PP_5658 – Uncharacterized protein in Pseudomonas putida

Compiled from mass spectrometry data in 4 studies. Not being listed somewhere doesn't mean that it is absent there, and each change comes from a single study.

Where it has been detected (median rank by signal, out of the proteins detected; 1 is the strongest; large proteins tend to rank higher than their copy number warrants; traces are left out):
* cultured cells — no. 1300 of 2600 (3 studies, 1100 to 1500)

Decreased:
* Pseudomonas putida KT2440 CRISPRi strains engineered for isoprenol production; CRISPRi PP_0368+PP_0751+PP_0812+PP_0815 vs control strain: 1.9x (n=3)
* Pseudomonas putida KT2440 CRISPRi strains engineered for isoprenol production; CRISPRi PP_0368+PP_0812+PP_0813+PP_0815 vs control strain: 2.3x (n=3)
* Pseudomonas putida KT2440 CRISPRi strains engineered for isoprenol production; CRISPRi PP_0368+PP_0812+PP_0815+PP_2136 vs control strain: 1.6x (n=3)
* Pseudomonas putida KT2440 CRISPRi strains engineered for isoprenol production; CRISPRi PP_0812+PP_0813+PP_0814 vs control strain: 1.7x (n=3); this study has 4 more such comparisons